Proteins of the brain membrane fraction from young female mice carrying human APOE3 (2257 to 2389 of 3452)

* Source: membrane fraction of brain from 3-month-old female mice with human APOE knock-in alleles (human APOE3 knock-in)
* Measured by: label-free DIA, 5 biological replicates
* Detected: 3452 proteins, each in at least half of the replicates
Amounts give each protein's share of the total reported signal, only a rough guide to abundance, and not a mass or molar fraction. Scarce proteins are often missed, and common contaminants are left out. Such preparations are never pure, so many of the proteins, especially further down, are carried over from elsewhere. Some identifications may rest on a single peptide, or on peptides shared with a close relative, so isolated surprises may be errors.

Bcl2l1 (Bcl-2-like protein 1) [Q64373]: 38 ppm, known location: mitochondrion and nucleus; Ntrk2 (BDNF/NT-3 growth factors receptor) [P15209]: 38 ppm, known location: cell membrane and endosome membrane; Adgrb3 (Adhesion G protein-coupled receptor B3) [Q80ZF8]: 38 ppm, known location: cell membrane; Ppp2r5a (Serine/threonine-protein phosphatase 2A 56 kDa regulatory subunit alpha isoform) [Q6PD03]: 38 ppm, known location: cytoplasm and nucleus; Cops6 (COP9 signalosome complex subunit 6) [O88545]: 38 ppm, found in 3 of 5, known location: cytoplasm and nucleus; Tdrkh (Tudor and KH domain-containing protein) [Q80VL1]: 38 ppm, known location: cytoplasm and mitochondrion; Cat (Catalase) [P24270]: 38 ppm, known location: peroxisome; Alg5 (Dolichyl-phosphate beta-glucosyltransferase) [Q9DB25]: 38 ppm, known location: endoplasmic reticulum; Daam2 (Disheveled-associated activator of morphogenesis 2) [Q80U19]: 38 ppm; Olfm2 (Noelin-2) [Q8BM13]: 38 ppm, known location: secreted and synapse; Ccdc127 (Coiled-coil domain-containing protein 127) [Q3TC33]: 38 ppm; Gfm1 (Elongation factor G, mitochondrial) [Q8K0D5]: 37 ppm, known location: mitochondrion; Cnr1 (Cannabinoid receptor 1) [P47746]: 37 ppm, found in 3 of 5, known location: cell membrane and mitochondrion; Adpgk (ADP-dependent glucokinase) [Q8VDL4]: 37 ppm, found in 3 of 5, known location: secreted; Eprs1 (Bifunctional glutamate/proline--tRNA ligase) [Q8CGC7]: 37 ppm, known location: cytoplasm and cytosol; Glyr1 (Cytokine-like nuclear factor N-PAC) [Q922P9]: 37 ppm, known location: nucleus and chromosome; Kcnab1 (Voltage-gated potassium channel subunit beta-1) [P63143]: 37 ppm, known location: cytoplasm and membrane; Slc4a8 (Electroneutral sodium bicarbonate exchanger 1) [Q8JZR6]: 37 ppm, known location: cell membrane and apical cell membrane; Gtpbp1 (GTP-binding protein 1) [O08582]: 37 ppm, known location: cytoplasm; Rab26 (Ras-related protein Rab-26) [Q504M8]: 37 ppm, found in 3 of 5, known location: cytoplasmic vesicle and secretory vesicle membrane; Rtn4ip1 (NAD(P)H oxidoreductase RTN4IP1, mitochondrial) [Q924D0]: 37 ppm, known location: mitochondrion; Csnk2b (Casein kinase II subunit beta) [P67871]: 37 ppm, found in 3 of 5, known location: nucleus; Rcc1 (Regulator of chromosome condensation) [Q8VE37]: 37 ppm, known location: nucleus and chromosome; Agfg1 (Arf-GAP domain and FG repeat-containing protein 1) [Q8K2K6]: 37 ppm, known location: nucleus and cytoplasmic vesicle; Mybbp1a (Myb-binding protein 1A) [Q7TPV4]: 37 ppm, known location: nucleus and nucleolus; Ptk2 (Focal adhesion kinase 1) [P34152]: 37 ppm, known location: cell junction and focal adhesion.
Emc8 (ER membrane protein complex subunit 8) [O70378]: 37 ppm, found in 3 of 5, known location: endoplasmic reticulum; Mboat7 (Membrane-bound acylglycerophosphatidylinositol O-acyltransferase MBOAT7) [Q8CHK3]: 37 ppm, known location: endoplasmic reticulum; Sacs (Sacsin) [Q9JLC8]: 37 ppm, known location: cytoplasm; Rab9b (Ras-related protein Rab-9B) [Q8BHH2]: 37 ppm, found in 4 of 5, known location: cell membrane and cytoplasmic vesicle; Exoc8 (Exocyst complex component 8) [Q6PGF7]: 37 ppm, known location: cytoplasm and perinuclear region; Cox7a2l (Cytochrome c oxidase subunit 7A2-like, mitochondrial) [Q61387]: 36 ppm, known location: mitochondrion; Sdcbp (Syntenin-1) [O08992]: 36 ppm, known location: cell junction and focal adhesion; Flii (Protein flightless-1 homolog) [Q9JJ28]: 36 ppm, known location: nucleus and cytoplasm; Aifm3 (Apoptosis-inducing factor 3) [Q3TY86]: 36 ppm, known location: mitochondrion; Faim2 (Protein lifeguard 2) [Q8K097]: 36 ppm, known location: cell membrane and membrane raft; Nup155 (Nuclear pore complex protein Nup155) [Q99P88]: 36 ppm, known location: nucleus and nuclear pore complex; Dpm1 (Dolichol-phosphate mannosyltransferase subunit 1) [O70152]: 36 ppm, known location: endoplasmic reticulum; Marchf5 (E3 ubiquitin-protein ligase MARCHF5) [Q3KNM2]: 36 ppm, known location: mitochondrion and endoplasmic reticulum; Znf512 (Zinc finger protein 512) [Q69Z99]: 36 ppm, known location: nucleus; Ephb2 (Ephrin type-B receptor 2) [P54763]: 36 ppm, known location: cell membrane and cell projection; Ube2k (Ubiquitin-conjugating enzyme E2 K) [P61087]: 36 ppm, known location: cytoplasm; Ppm1l (Protein phosphatase 1L) [Q8BHN0]: 36 ppm, found in 4 of 5, known location: membrane; Cplx2 (Complexin-2) [P84086]: 36 ppm, found in 4 of 5, known location: cytoplasm and cytosol; Crtac1 (Cartilage acidic protein 1) [Q8R555]: 36 ppm, known location: secreted and extracellular space; Trappc10 (Trafficking protein particle complex subunit 10) [Q3TLI0]: 36 ppm, found in 4 of 5, known location: Golgi; Srp54 (Signal recognition particle subunit SRP54) [P14576]: 36 ppm, known location: nucleus and cytoplasm; Sec61b (Protein transport protein Sec61 subunit beta) [Q9CQS8]: 36 ppm, found in 3 of 5, known location: endoplasmic reticulum; Mecr (Enoyl-[acyl-carrier-protein] reductase, mitochondrial) [Q9DCS3]: 36 ppm, known location: mitochondrion; Xpo1 (Exportin-1) [Q6P5F9]: 36 ppm, known location: cytoplasm and nucleus; Plxnc1 (Plexin-C1) [Q9QZC2]: 36 ppm, found in 4 of 5, known location: membrane; Acad8 (Isobutyryl-CoA dehydrogenase, mitochondrial) [Q9D7B6]: 36 ppm, found in 4 of 5, known location: mitochondrion.
Eif5 (Eukaryotic translation initiation factor 5) [P59325]: 36 ppm, known location: cytoplasm; Ybx1 (Y-box-binding protein 1) [P62960]: 36 ppm, known location: cytoplasm and nucleus; Pygl (Glycogen phosphorylase, liver form) [Q9ET01]: 36 ppm, found in 3 of 5, known location: cytoplasm and cytosol; Mrps15 (Small ribosomal subunit protein uS15m) [Q9DC71]: 36 ppm, known location: mitochondrion; Tanc2 (Protein TANC2) [A2A690]: 36 ppm, found in 3 of 5, known location: cell projection and dendritic spine; Adprs (ADP-ribosylhydrolase ARH3) [Q8CG72]: 36 ppm, found in 3 of 5, known location: nucleus and cytoplasm; Ncoa7 (Nuclear receptor coactivator 7) [Q6DFV7]: 36 ppm, found in 3 of 5, known location: nucleus; Chmp2a (Charged multivesicular body protein 2a) [Q9DB34]: 35 ppm, found in 3 of 5, known location: late endosome membrane and cytoplasm; Appl2 (DCC-interacting protein 13-beta) [Q8K3G9]: 35 ppm, found in 4 of 5, known location: early endosome membrane and nucleus; Rap1gap2 (Rap1 GTPase-activating protein 2) [Q5SVL6]: 35 ppm, known location: cytoplasm; Timm8a2 (Putative mitochondrial import inner membrane translocase subunit Tim8 A-B) [Q4FZG7]: 35 ppm, found in 3 of 5, known location: mitochondrion; Pnpla8 (Calcium-independent phospholipase A2-gamma) [Q8K1N1]: 35 ppm, found in 3 of 5, known location: endoplasmic reticulum and mitochondrion; Adam10 (Disintegrin and metalloproteinase domain-containing protein 10) [O35598]: 35 ppm, known location: cell membrane and Golgi; Atp2c1 (Calcium-transporting ATPase type 2C member 1) [Q80XR2]: 35 ppm, known location: Golgi; Map7 (Ensconsin) [O88735]: 35 ppm, found in 3 of 5, known location: cytoplasm and perinuclear region; Ccdc22 (Coiled-coil domain-containing protein 22) [Q9JIG7]: 35 ppm, known location: endosome and cytoplasm; Ubap2l (Ubiquitin-associated protein 2-like) [Q80X50]: 35 ppm, known location: nucleus and chromosome; Epb41 (Protein 4.1) [P48193]: 35 ppm, known location: nucleus and cytoplasm; Serpinh1 (Serpin H1) [P19324]: 35 ppm, known location: endoplasmic reticulum; Arl3 (ADP-ribosylation factor-like protein 3) [Q9WUL7]: 35 ppm, found in 3 of 5, known location: Golgi and cytoplasm; Tomm34 (Mitochondrial import receptor subunit TOM34) [Q9CYG7]: 35 ppm, known location: cytoplasm and mitochondrion; Rab15 (Ras-related protein Rab-15) [Q8K386]: 35 ppm, known location: cell membrane; Psmd4 (26S proteasome non-ATPase regulatory subunit 4) [O35226]: 35 ppm; Acan (Aggrecan core protein) [Q61282]: 35 ppm, found in 4 of 5, known location: secreted and extracellular space; Plch2 (1-phosphatidylinositol 4,5-bisphosphate phosphodiesterase eta-2) [A2AP18]: 35 ppm, known location: cytoplasm and cell membrane; Mlycd (Malonyl-CoA decarboxylase, mitochondrial) [Q99J39]: 35 ppm, known location: cytoplasm and mitochondrion.
Slc2a13 (Proton myo-inositol cotransporter) [Q3UHK1]: 35 ppm, known location: cell membrane; Hap1 (Huntingtin-associated protein 1) [O35668]: 35 ppm, found in 3 of 5, known location: cytoplasm and presynapse; Ppp5c (Serine/threonine-protein phosphatase 5) [Q60676]: 35 ppm, known location: nucleus and cytoplasm; Cmip (C-Maf-inducing protein) [Q9D486]: 35 ppm, known location: nucleus and cytoplasm; Ado (2-aminoethanethiol dioxygenase) [Q6PDY2]: 35 ppm; Asph (Aspartyl/asparaginyl beta-hydroxylase) [Q8BSY0]: 34 ppm, known location: endoplasmic reticulum and sarcoplasmic reticulum membrane; Dnajb12 (DnaJ homolog subfamily B member 12) [Q9QYI4]: 34 ppm, found in 3 of 5, known location: endoplasmic reticulum and nucleus; Gabra3 (Gamma-aminobutyric acid receptor subunit alpha-3) [P26049]: 34 ppm, known location: postsynaptic cell membrane and cell membrane; Plcl1 (Inactive phospholipase C-like protein 1) [Q3USB7]: 34 ppm, known location: cytoplasm; Slc9a6 (Sodium/hydrogen exchanger 6) [A1L3P4]: 34 ppm, known location: endosome membrane and recycling endosome membrane; Abl2 (Tyrosine-protein kinase ABL2) [Q4JIM5]: 34 ppm, known location: cytoplasm and cytoskeleton; Ap1s1 (AP-1 complex subunit sigma-1A) [P61967]: 34 ppm, known location: Golgi and cytoplasmic vesicle membrane; Taldo1 (Transaldolase) [Q93092]: 34 ppm, found in 3 of 5, known location: nucleus and cytoplasm; Plcb3 (1-phosphatidylinositol 4,5-bisphosphate phosphodiesterase beta-3) [P51432]: 34 ppm, found in 4 of 5, known location: cytoplasm and membrane; Eif3f (Eukaryotic translation initiation factor 3 subunit F) [Q9DCH4]: 34 ppm, known location: cytoplasm; Bckdha (2-oxoisovalerate dehydrogenase subunit alpha, mitochondrial) [P50136]: 34 ppm, known location: mitochondrion; Adgrb1 (Adhesion G protein-coupled receptor B1) [Q3UHD1]: 34 ppm, known location: cell membrane and cell projection; Mpc1 (Mitochondrial pyruvate carrier 1) [P63030]: 34 ppm, known location: mitochondrion; Eps15 (Epidermal growth factor receptor substrate 15) [P42567]: 34 ppm, known location: cytoplasm and cell membrane; Cope (Coatomer subunit epsilon) [O89079]: 34 ppm, known location: cytoplasm and Golgi; Agpat4 (1-acyl-sn-glycerol-3-phosphate acyltransferase delta) [Q8K4X7]: 34 ppm, found in 3 of 5, known location: endoplasmic reticulum; Epm2aip1 (EPM2A-interacting protein 1) [Q8VEH5]: 34 ppm, found in 4 of 5, known location: endoplasmic reticulum; Exoc6b (Exocyst complex component 6B) [A6H5Z3]: 34 ppm; Rps6ka1 (Ribosomal protein S6 kinase alpha-1) [P18653]: 34 ppm, found in 3 of 5, known location: nucleus and cytoplasm; Snx6 (Sorting nexin-6) [Q6P8X1]: 34 ppm, known location: early endosome membrane and cytoplasmic vesicle; Mrps23 (Small ribosomal subunit protein mS23) [Q8VE22]: 34 ppm, known location: mitochondrion.
Pacsin3 (Protein kinase C and casein kinase II substrate protein 3) [Q99JB8]: 34 ppm, known location: cytoplasm and cell membrane; Naa15 (N-alpha-acetyltransferase 15, NatA auxiliary subunit) [Q80UM3]: 34 ppm, known location: cytoplasm and nucleus; Arhgef12 (Rho guanine nucleotide exchange factor 12) [Q8R4H2]: 34 ppm, known location: cytoplasm and membrane; Timm10 (Mitochondrial import inner membrane translocase subunit Tim10) [P62073]: 34 ppm, known location: mitochondrion; Chtop (Chromatin target of PRMT1 protein) [Q9CY57]: 34 ppm, known location: nucleus and nucleolus; Cstf2 (Cleavage stimulation factor subunit 2) [Q8BIQ5]: 34 ppm, known location: nucleus; Adss1 (Adenylosuccinate synthetase isozyme 1) [P28650]: 34 ppm, known location: cytoplasm and membrane; Enoph1 (Enolase-phosphatase E1) [Q8BGB7]: 34 ppm, known location: cytoplasm and nucleus; Magi1 (Membrane-associated guanylate kinase, WW and PDZ domain-containing protein 1) [Q6RHR9]: 33 ppm, known location: cytoplasm and cell membrane; Cdkl5 (Cyclin-dependent kinase-like 5) [Q3UTQ8]: 33 ppm, found in 3 of 5, known location: nucleus and cytoplasm; Rab3gap1 (Rab3 GTPase-activating protein catalytic subunit) [Q80UJ7]: 33 ppm, known location: cytoplasm and endoplasmic reticulum; Nploc4 (Nuclear protein localization protein 4 homolog) [P60670]: 33 ppm, known location: cytoplasm and cytosol; Eif3d (Eukaryotic translation initiation factor 3 subunit D) [O70194]: 33 ppm, known location: cytoplasm; Sf3a3 (Splicing factor 3A subunit 3) [Q9D554]: 33 ppm, known location: nucleus; Nt5c (5'(3')-deoxyribonucleotidase, cytosolic type) [Q9JM14]: 33 ppm, known location: cytoplasm; Huwe1 (E3 ubiquitin-protein ligase HUWE1) [Q7TMY8]: 33 ppm, known location: cytoplasm and nucleus; Ipo9 (Importin-9) [Q91YE6]: 33 ppm, known location: cytoplasm and nucleus; Pfdn2 (Prefoldin subunit 2) [O70591]: 33 ppm, known location: nucleus and cytoplasm; Sqor (Sulfide:quinone oxidoreductase, mitochondrial) [Q9R112]: 33 ppm, known location: mitochondrion; Ildr2 (Immunoglobulin-like domain-containing receptor 2) [B5TVM2]: 33 ppm, found in 3 of 5, known location: endoplasmic reticulum and cell junction; Myo1c (Unconventional myosin-Ic) [Q9WTI7]: 33 ppm, known location: cytoplasm and nucleus; Crat (Carnitine O-acetyltransferase) [P47934]: 33 ppm, known location: endoplasmic reticulum and peroxisome; Efr3a (Protein EFR3 homolog A) [Q8BG67]: 33 ppm, known location: cell membrane and cytoplasm; Sncg (Gamma-synuclein) [Q9Z0F7]: 33 ppm, known location: cytoplasm and perinuclear region; Rangap1 (Ran GTPase-activating protein 1) [P46061]: 33 ppm, known location: cytoplasm and nucleus; Lamtor3 (Ragulator complex protein LAMTOR3) [O88653]: 33 ppm, known location: late endosome membrane.
Prps1 (Ribose-phosphate pyrophosphokinase 1) [Q9D7G0]: 33 ppm, found in 3 of 5; Lta4h (Leukotriene A-4 hydrolase) [P24527]: 33 ppm, known location: cytoplasm; Itsn2 (Intersectin-2) [Q9Z0R6]: 33 ppm, known location: cytoplasm.